**CHUK, Component of inhibitor of nuclear factor kappa B kinase complex, Chlorocebus sabaeus**

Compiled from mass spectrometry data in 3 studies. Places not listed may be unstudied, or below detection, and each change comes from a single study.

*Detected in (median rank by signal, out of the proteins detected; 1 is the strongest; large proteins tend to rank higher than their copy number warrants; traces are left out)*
  Vero E6 cells (Chlorocebus sabaeus with Severe acute respiratory syndrome coronavirus 2)	no. 2300 of 5200 (2 studies, 1700 to 2900)
  Vero E6 cells	no. 2300 of 5100 (2 studies, 2000 to 2600)
  COS-7 cells	no. 4500 of 7900 (1 study)